Zcchc17 – Zinc finger CCHC domain-containing protein 17 in Mus musculus

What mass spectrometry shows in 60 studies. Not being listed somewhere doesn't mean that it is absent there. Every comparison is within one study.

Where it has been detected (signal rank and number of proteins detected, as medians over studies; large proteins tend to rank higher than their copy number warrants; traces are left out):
- microglia; #2500 of 8300 (2 studies, 1700 to 3400)
- naive CD8+ T cells; #2100 of 4300 (1 study)
- marginal zone B cells; #2700 of 4900 (1 study)
- splenic marginal zone B cells; #2700 of 4900 (1 study)
- B cells; #3000 of 6000 (3 studies, 1700 to 4200)
- γδT17 cells; #3000 of 6100 (1 study)
- splenic red pulp macrophages; #3200 of 6400 (1 study)
- embryo head; #3700 of 7400 (1 study)
- retina; #3400 of 6100 (2 studies, 2900 to 3900)
- CD8+ T cells; #3800 of 7100 (6 studies, 3100 to 4600)
- cerebellum; #3900 of 7000 (2 studies, 3700 to 4100)
- lymph node T cells; #3900 of 7000 (1 study)
- hepatoma cells; #4400 of 8600 (1 study)
- cerebral cortex; #4100 of 7500 (2 studies, 3400 to 4900)
- hematopoietic progenitor cells; #4000 of 6600 (1 study)
- Th17 cells; #3900 of 6000 (1 study)
- embryonic stem cells; #4400 of 7200 (1 study)
- CD4+ T cells; #4400 of 7100 (5 studies, 3800 to 4700)
- embryonic fibroblasts; #4500 of 7300 (2 studies)
- kidney tubules; #4300 of 6600 (1 study)
- IMG microglial cells; #4700 of 7700 (2 studies, 3800 to 5700)
- Th2 cells; #4600 of 7200 (2 studies, 4200 to 5100)
- colon epithelial cells; #4800 of 7700 (1 study)
- activated B cells; #5000 of 7800 (2 studies, 4400 to 5500)
- T cells; #4900 of 7400 (1 study)
- BV-2 cells; #5100 of 8100 (1 study)
- ML-1 cells; #4800 of 7000 (1 study)
- cultured microglia; #4800 of 7000 (1 study)
- spleen; #5000 of 7600 (2 studies, 3800 to 6300)
- intestinal epithelial cells; #5000 of 7300 (1 study)
- thalamus; #5500 of 8800 (1 study)
- brain; #5800 of 9400 (3 studies, 5400 to 6000)
- blood progenitor cells; #5500 of 8300 (1 study)
- cortical neurons; #5600 of 8600 (1 study)
- hippocampus; #5500 of 7800 (2 studies, 5000 to 5900)

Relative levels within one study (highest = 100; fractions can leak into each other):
- microglia 100, cultured microglia 25, BV-2 cells 25

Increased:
- Compound 27 Elovl1 inhibitor (7 days) vs vehicle [membrane fraction of bone marrow cells from INR leukemic mice co-cultured with bone marrow endothelial cells]: 1.6× (n=3)
- Pam3CSK4 priming then transfected Kdo2-lipid A vs untreated [immortalized bone-marrow-derived macrophages from mice]: quantified only in Primed + Kdo2 (n=3)

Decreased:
- CD3/CD28 stimulation for 48 h vs not stimulated, Foxk1 knockout [CD8+ T cells from wild-type mice]: 2.6× (n=4)
- 48 h of epiblast-like cell induction vs untreated [mouse embryonic stem cells (E14TG2a) differentiated towards epiblast-like cells]: quantified only in 0 min (n=4)

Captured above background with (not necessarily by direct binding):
- BirA*-Roquin-1 pull-down vs BirA* alone [streptavidin pull-downs of BirA*-fusion proximity labeling in mouse embryonic fibroblasts (MEFs)]: 3.7× (n=4)
- APEX2-CCNF biotinylation with biotin-phenol vs without biotin-phenol [streptavidin pull-downs from mouse N2a cells stably expressing myc-APEX2-CCNF]: 2.7× (n=3)

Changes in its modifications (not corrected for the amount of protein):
- S114 phosphorylation (Q9ESX4): JAK2 V617F vs wild-type JAK2, both untreated [mouse Ba/F3 pro-B cells expressing JAK2]: 1.6× higher (n=4)
- S114 phosphorylation (Q9ESX4): EPO vs untreated, wild-type JAK2 [mouse Ba/F3 pro-B cells expressing JAK2]: 1.7× higher (n=4)
- S114 phosphorylation (Q9ESX4): ruxolitinib and EPO vs EPO alone, wild-type JAK2 [mouse Ba/F3 pro-B cells expressing JAK2]: 2.6× lower (n=4)
- S114 phosphorylation (Q9ESX4): Ybx1 shRNA knockdown vs non-targeting shRNA [mouse Ba/F3 pro-B cells expressing JAK2 V617F]: 1.6× higher (n=4)